**B6V9S8, T-complex protein 1 subunit eta, Oryctolagus cuniculus**

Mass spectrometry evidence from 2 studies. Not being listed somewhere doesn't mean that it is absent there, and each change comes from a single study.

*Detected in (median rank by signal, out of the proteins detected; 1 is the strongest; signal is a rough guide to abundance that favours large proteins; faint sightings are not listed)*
seminal plasma: rank 64 of 460 (1 study)

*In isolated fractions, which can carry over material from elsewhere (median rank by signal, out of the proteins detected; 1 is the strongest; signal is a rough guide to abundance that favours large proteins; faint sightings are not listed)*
brain, extracellular vesicles: rank 80 of 1600 (1 study)
sperm, membranes: rank 140 of 680 (1 study)